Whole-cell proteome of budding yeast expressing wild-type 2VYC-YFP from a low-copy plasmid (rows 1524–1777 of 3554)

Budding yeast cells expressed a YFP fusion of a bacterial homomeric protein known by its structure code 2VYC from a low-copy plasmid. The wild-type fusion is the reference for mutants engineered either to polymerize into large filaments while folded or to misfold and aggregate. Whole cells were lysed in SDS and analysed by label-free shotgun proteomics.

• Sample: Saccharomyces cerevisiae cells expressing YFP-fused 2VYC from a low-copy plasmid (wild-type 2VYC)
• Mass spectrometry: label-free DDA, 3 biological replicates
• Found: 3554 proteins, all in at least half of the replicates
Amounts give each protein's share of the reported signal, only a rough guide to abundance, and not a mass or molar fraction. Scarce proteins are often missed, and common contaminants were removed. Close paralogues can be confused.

| Symbol | Protein | Abundance (ppm) |
| --- | --- | --- |
| RNA14 | mRNA 3'-end-processing protein RNA14 | 85 |
| RCF2 | Respiratory supercomplex factor 2, mitochondrial | 85 |
| PMR1 | Calcium-transporting ATPase 1 | 85 |
| SPC2 | Signal peptidase complex subunit 2 | 85 |
| PUF4 | Pumilio homology domain family member 4 | 85 |
| RGD2 | Rho-GTPase-activating protein RGD2 | 84 |
| EHD3 | Small ribosomal subunit protein mS47 | 84 |
| PRE2 | Proteasome subunit beta type-5 | 84 |
| APL4 | AP-1 complex subunit gamma-1 | 84 |
| ACP1 | Acyl carrier protein, mitochondrial | 84 |
| MPD1 | Protein disulfide-isomerase MPD1 | 84 |
| ACL4 | Assembly chaperone of RPL4 | 84 |
| CEX1 | Cytoplasmic export protein 1 | 84 |
| GAS1 | 1,3-beta-glucanosyltransferase GAS1 | 84 |
| YHI9 | Uncharacterized isomerase YHI9 | 84 |
| AST1 | Protein AST1 | 84 |
| SPB4 | ATP-dependent rRNA helicase SPB4 | 84 |
| ENT1 | Epsin-1 | 83 |
| PAM16 | Mitochondrial import inner membrane translocase subunit TIM16 | 83 |
| NUC1 | Mitochondrial nuclease | 83 |
| YIL108W | Putative zinc metalloproteinase YIL108W | 83 |
| RBK1 | Ribokinase | 83 |
| TYW1 | S-adenosyl-L-methionine-dependent tRNA 4-demethylwyosine synthase | 83 |
| GLO2 | Hydroxyacylglutathione hydrolase, cytoplasmic isozyme | 83 |
| TLG2 | t-SNARE affecting a late Golgi compartment protein 2 | 83 |
| NOP10 | H/ACA ribonucleoprotein complex subunit NOP10 | 83 |
| RRP42 | Exosome complex component RRP42 | 83 |
| ABF1 | ARS-binding factor 1 | 83 |
| YRB2 | Ran-specific GTPase-activating protein 2 | 83 |
| GNA1 | Glucosamine 6-phosphate N-acetyltransferase | 83 |
| VPS53 | Vacuolar protein sorting-associated protein 53 | 82 |
| ALD3 | Aldehyde dehydrogenase [NAD(P)+] 2 | 82 |
| EFM4 | Protein-lysine N-methyltransferase EFM4 | 82 |
| SNC2 | Synaptobrevin homolog 2 | 82 |
| RPC34 | DNA-directed RNA polymerase III subunit RPC6 | 82 |
| YIM1 | Protein YIM1 | 82 |
| VPS24 | Vacuolar protein-sorting-associated protein 24 | 82 |
| KAP120 | Importin beta-like protein KAP120 | 82 |
| KTI12 | Protein KTI12 | 82 |
| CAB1 | Pantothenate kinase CAB1 | 82 |
| TSC10 | 3-ketodihydrosphingosine reductase TSC10 | 82 |
| GLO1 | Glyoxalase I | 82 |
| RRP8 | 25S rRNA (adenine(645)-N(1))-methyltransferase | 82 |
| TOS1 | Probable circularly permuted 1,3-beta-glucanase TOS1 | 82 |
| RSC9 | Chromatin structure-remodeling complex subunit RSC9 | 82 |
| UBA4 | Adenylyltransferase and sulfurtransferase UBA4 | 82 |
| NOP9 | Nucleolar protein 9 | 82 |
| MRPL19 | Large ribosomal subunit protein uL11m | 81 |
| MOT1 | TATA-binding protein-associated factor MOT1 | 81 |
| RRS1 | Regulator of ribosome biosynthesis | 81 |
| UBX5 | UBX domain-containing protein 5 | 81 |
| NOC4 | Nucleolar complex protein 4 | 81 |
| YMR130W | Uncharacterized protein YMR130W | 81 |
| KEL3 | Kelch repeat-containing protein 3 | 81 |
| TAO3 | Cell morphogenesis protein PAG1 | 81 |
| NYV1 | Vacuolar v-SNARE NYV1 | 81 |
| LAA1 | AP-1 accessory protein LAA1 | 81 |
| MNS1 | Endoplasmic reticulum mannosyl-oligosaccharide 1,2-alpha-mannosidase | 81 |
| SST2 | Protein SST2 | 81 |
| COG6 | Conserved oligomeric Golgi complex subunit 6 | 81 |
| IMP3 | U3 small nucleolar ribonucleoprotein protein IMP3 | 80 |
| MGR3 | Mitochondrial inner membrane i-AAA protease supercomplex subunit MGR3 | 80 |
| PYC1 | Pyruvate carboxylase 1 | 80 |
| VPS29 | Vacuolar protein sorting-associated protein 29 | 80 |
| MHP1 | MAP-homologous protein 1 | 80 |
| VPS35 | Vacuolar protein sorting-associated protein 35 | 80 |
| PKC1 | Protein kinase C-like 1 | 80 |
| MED4 | Mediator of RNA polymerase II transcription subunit 4 | 80 |
| FAB1 | 1-phosphatidylinositol 3-phosphate 5-kinase FAB1 | 80 |
| APS3 | AP-3 complex subunit sigma | 80 |
| MIC26 | MICOS subunit MIC26 | 80 |
| UBR1 | E3 ubiquitin-protein ligase UBR1 | 80 |
| SEC10 | Exocyst complex component SEC10 | 80 |
| TAH11 | Cell division cycle protein CDT1 | 79 |
| OST5 | Dolichyl-diphosphooligosaccharide--protein glycosyltransferase subunit OST5 | 79 |
| SUM1 | Suppressor of mar1-1 protein | 79 |
| BNA7 | Kynurenine formamidase | 79 |
| GAD1 | Glutamate decarboxylase | 79 |
| GON7 | EKC/KEOPS complex subunit GON7 | 79 |
| BUR6 | Negative cofactor 2 complex subunit alpha | 79 |
| YRB30 | Ran-specific GTPase-activating protein 30 | 78 |
| TIM8 | Mitochondrial import inner membrane translocase subunit TIM8 | 78 |
| ALD2 | Aldehyde dehydrogenase [NAD(P)+] 1 | 78 |
| RSC3 | Chromatin structure-remodeling complex protein RSC3 | 78 |
| MFT1 | THO complex subunit MFT1 | 78 |
| VPS27 | Vacuolar protein sorting-associated protein 27 | 78 |
| RBA50 | RNA polymerase II-associated protein RBA50 | 78 |
| COG4 | Conserved oligomeric Golgi complex subunit 4 | 78 |
| HIS2 | Histidinol-phosphatase | 78 |
| PHO84 | Inorganic phosphate transporter PHO84 | 78 |
| PAR32 | Protein PAR32 | 78 |
| DDR48 | Stress protein DDR48 | 78 |
| RPF2 | Ribosome biogenesis protein RPF2 | 78 |
| MRP1 | Small ribosomal subunit protein mS43 | 78 |
| CAB4 | Phosphopantetheine adenylyltransferase | 78 |
| SPT15 | TATA-box-binding protein | 78 |
| MRPL40 | Large ribosomal subunit protein uL24m | 77 |
| SEC8 | Exocyst complex component SEC8 | 77 |
| GSY1 | Glycogen [starch] synthase isoform 1 | 77 |
| MOT2 | General negative regulator of transcription subunit 4 | 77 |
| CTR86 | Ataxin-10 homolog | 77 |
| RIB5 | Riboflavin synthase | 77 |
| SNF1 | Carbon catabolite-derepressing protein kinase | 77 |
| ATP11 | Protein ATP11, mitochondrial | 76 |
| DID4 | DOA4-independent degradation protein 4 | 76 |
| WTM2 | Transcriptional modulator WTM2 | 76 |
| SIS2 | Phosphopantothenoylcysteine decarboxylase subunit SIS2 | 76 |
| INO80 | Chromatin-remodeling ATPase INO80 | 76 |
| SLT2 | Mitogen-activated protein kinase SLT2/MPK1 | 76 |
| DSE4 | Glucan endo-1,3-beta-D-glucosidase 1 | 76 |
| TIM54 | Mitochondrial import inner membrane translocase subunit TIM54 | 76 |
| MTR10 | mRNA transport regulator MTR10 | 76 |
| CHO1 | CDP-diacylglycerol--serine O-phosphatidyltransferase | 76 |
| SIN4 | Mediator of RNA polymerase II transcription subunit 16 | 76 |
| CHZ1 | Histone H2A.Z-specific chaperone CHZ1 | 76 |
| YBR053C | Uncharacterized protein YBR053C | 76 |
| SPT8 | SAGA complex subunit SPT8 | 75 |
| UTP5 | U3 small nucleolar RNA-associated protein 5 | 75 |
| TRM732 | tRNA (32-2'-O)-methyltransferase regulator TRM732 | 75 |
| BIM1 | Protein BIM1 | 75 |
| PUF3 | mRNA-binding protein PUF3 | 75 |
| SEC6 | Exocyst complex component SEC6 | 75 |
| ECM31 | 3-methyl-2-oxobutanoate hydroxymethyltransferase | 75 |
| UTP23 | rRNA-processing protein UTP23 | 75 |
| MRPL15 | Large ribosomal subunit protein mL57 | 75 |
| MYO4 | Myosin-4 | 75 |
| COQ9 | Ubiquinone biosynthesis protein COQ9, mitochondrial | 75 |
| EPS1 | ER-retained PMA1-suppressing protein 1 | 75 |
| ROT2 | Glucosidase 2 subunit alpha | 75 |
| YIL002W-A | Uncharacterized protein YIL002W-A | 75 |
| YHR112C | Uncharacterized trans-sulfuration enzyme YHR112C | 74 |
| STE20 | Serine/threonine-protein kinase STE20 | 74 |
| RPC53 | DNA-directed RNA polymerase III subunit RPC4 | 74 |
| CDC55 | Protein phosphatase PP2A regulatory subunit B | 74 |
| APL3 | AP-2 complex subunit alpha | 74 |
| RFA2 | Replication factor A protein 2 | 74 |
| LIP5 | Lipoyl synthase, mitochondrial | 74 |
| TRM112 | Multifunctional methyltransferase subunit TRM112 | 74 |
| VPS5 | Vacuolar protein sorting-associated protein 5 | 74 |
| DFR1 | Dihydrofolate reductase | 74 |
| APM3 | AP-3 complex subunit mu | 74 |
| YPT31 | GTP-binding protein YPT31/YPT8 | 74 |
| SCP1 | Transgelin | 74 |
| NAM7 | ATP-dependent helicase NAM7 | 74 |
| YGR111W | Uncharacterized protein YGR111W | 73 |
| COX5A | Cytochrome c oxidase subunit 5A, mitochondrial | 73 |
| TYW3 | tRNA wybutosine-synthesizing protein 3 | 73 |
| KEL2 | Kelch repeat-containing protein 2 | 73 |
| SYH1 | SMY2 homolog 2 | 73 |
| UBC9 | SUMO-conjugating enzyme UBC9 | 73 |
| SLH1 | RQC trigger complex helicase SLH1 | 73 |
| DCP1 | mRNA-decapping enzyme subunit 1 | 73 |
| SOP4 | Protein SOP4 | 73 |
| RRP6 | Exosome complex exonuclease RRP6 | 73 |
| RAD51 | DNA repair protein RAD51 | 73 |
| SNQ2 | Protein SNQ2 | 73 |
| YBL055C | Deoxyribonuclease Tat-D | 73 |
| CTT1 | Catalase T | 73 |
| UBX7 | UBX domain-containing protein 7 | 73 |
| SDS24 | Protein SDS24 | 73 |
| GDH2 | NAD-specific glutamate dehydrogenase | 73 |
| PHO91 | Low-affinity phosphate transporter PHO91 | 73 |
| SAP185 | SIT4-associating protein SAP185 | 73 |
| COQ5 | 2-methoxy-6-polyprenyl-1,4-benzoquinol methylase, mitochondrial | 73 |
| UTP6 | U3 small nucleolar RNA-associated protein 6 | 73 |
| NUT1 | Mediator of RNA polymerase II transcription subunit 5 | 73 |
| RQC1 | Ribosome quality control complex subunit 1 | 72 |
| SRY1 | L-threo-3-hydroxyaspartate ammonia-lyase | 72 |
| TAF12 | SAGA complex/transcription factor TFIID complex subunit TAF12 | 72 |
| ERG8 | Phosphomevalonate kinase | 72 |
| POL3 | DNA polymerase delta catalytic subunit | 72 |
| PAC10 | Prefoldin subunit 3 | 72 |
| SUC2 | Invertase 2 | 72 |
| PIN4 | RNA-binding protein PIN4 | 72 |
| MRPS5 | Small ribosomal subunit protein uS5m | 72 |
| BUD27 | Bud site selection protein 27 | 72 |
| PRP8 | Pre-mRNA-splicing factor 8 | 72 |
| PAM1 | Protein PAM1 | 71 |
| GTS1 | Protein GTS1 | 71 |
| OCA1 | Putative tyrosine-protein phosphatase OCA1 | 71 |
| OPI10 | Protein OPI10 | 71 |
| ISW2 | ISWI chromatin-remodeling complex ATPase ISW2 | 71 |
| WHI3 | Protein WHI3 | 71 |
| IVY1 | Protein IVY1 | 71 |
| ITC1 | Imitation switch two complex protein 1 | 71 |
| CDC34 | Ubiquitin-conjugating enzyme E2-34 kDa | 71 |
| TOH1 | Probable circularly permuted 1,3-beta-glucanase YJL171C | 71 |
| ERP2 | Protein ERP2 | 71 |
| LTP1 | Low molecular weight phosphotyrosine protein phosphatase | 71 |
| ACF2 | Glucan endo-1,3-beta-D-glucosidase 2 | 71 |
| NCB2 | Negative cofactor 2 complex subunit beta | 71 |
| JIP5 | WD repeat-containing protein JIP5 | 71 |
| BUD21 | U3 small nucleolar RNA-associated protein 16 | 71 |
| OTU2 | OTU domain-containing protein 2 | 70 |
| MRPL17 | Large ribosomal subunit protein mL46 | 70 |
| SHE2 | SWI5-dependent HO expression protein 2 | 70 |
| KTR6 | Mannosyltransferase KTR6 | 70 |
| GRX5 | Monothiol glutaredoxin-5, mitochondrial | 70 |
| REX4 | RNA exonuclease 4 | 70 |
| SRP21 | Signal recognition particle subunit SRP21 | 70 |
| YGR017W | Uncharacterized protein YGR017W | 70 |
| YNL208W | Uncharacterized protein YNL208W | 70 |
| CRH1 | Congo red hypersensitive protein 1 | 70 |
| YGL082W | Uncharacterized protein YGL082W | 70 |
| REH1 | Cytoplasmic 60S subunit biogenesis factor REH1 | 70 |
| SEC2 | Rab guanine nucleotide exchange factor SEC2 | 70 |
| MRX12 | MIOREX complex component 12 | 70 |
| BDH1 | (R,R)-butanediol dehydrogenase | 70 |
| SNL1 | HSP70 co-chaperone SNL1 | 69 |
| YGL159W | Uncharacterized protein YGL159W | 69 |
| MIX17 | Mitochondrial intermembrane space cysteine motif-containing protein MIX17 | 69 |
| FAR10 | Factor arrest protein 10 | 69 |
| AFG1 | Protein AFG1 | 69 |
| OPI3 | Phosphatidyl-N-methylethanolamine N-methyltransferase | 69 |
| NQM1 | Transaldolase NQM1 | 69 |
| LSM7 | LSM complex subunit LSM7 | 69 |
| VTA1 | Vacuolar protein sorting-associated protein VTA1 | 69 |
| IAH1 | Isoamyl acetate-hydrolyzing esterase | 69 |
| HMG1 | 3-hydroxy-3-methylglutaryl-coenzyme A reductase 1 | 69 |
| PRI1 | DNA primase small subunit | 69 |
| MRPL7 | Large ribosomal subunit protein uL5m | 69 |
| GCD2 | Translation initiation factor eIF2B subunit delta | 69 |
| GDB1 | Glycogen debranching enzyme | 69 |
| PTA1 | Pre-tRNA-processing protein PTA1 | 69 |
| MRPL50 | Large ribosomal subunit protein bL9m | 69 |
| HRK1 | Serine/threonine-protein kinase HRK1 | 68 |
| ENT5 | Epsin-5 | 68 |
| INM1 | Inositol monophosphatase 1 | 68 |
| EFG1 | rRNA-processing protein EFG1 | 68 |
| VPS75 | Vacuolar protein sorting-associated protein 75 | 68 |
| YNL035C | Uncharacterized WD repeat-containing protein YNL035C | 68 |
| MRPL4 | Large ribosomal subunit protein uL29m | 68 |
| LRP1 | Exosome complex protein LRP1 | 68 |
| RSC2 | Chromatin structure-remodeling complex subunit RSC2 | 68 |
| CAF16 | CCR4-associated factor 16 | 68 |
| GNP1 | High-affinity glutamine permease | 68 |
| EMC4 | ER membrane protein complex subunit 4 | 68 |
| LCB4 | Sphingoid long chain base kinase 4 | 68 |
| YMR295C | Uncharacterized protein YMR295C | 68 |
| BUG1 | Binder of USO1 and GRH1 protein 1 | 68 |
| UBP12 | Ubiquitin carboxyl-terminal hydrolase 12 | 68 |
| ADD66 | Proteasome assembly chaperone 2 | 68 |
| GRX7 | Monothiol glutaredoxin-7 | 67 |
| UBX4 | UBX domain-containing protein 4 | 67 |
| MRPL13 | Large ribosomal subunit protein mL50 | 67 |
| BUD23 | 18S rRNA (guanine(1575)-N(7))-methyltransferase | 67 |
| CAB3 | Coenzyme A biosynthesis protein 3 | 67 |
| HRB1 | Serine/arginine (SR)-type shuttling mRNA binding protein HRB1 | 67 |
| YPL245W | Uncharacterized protein YPL245W | 67 |
| SEN1 | Helicase SEN1 | 67 |
| YER010C | 4-hydroxy-4-methyl-2-oxoglutarate aldolase | 67 |
| RRP4 | Exosome complex component RRP4 | 67 |
| MRPL1 | Large ribosomal subunit protein uL1m | 67 |
| DET1 | Broad-range acid phosphatase DET1 | 67 |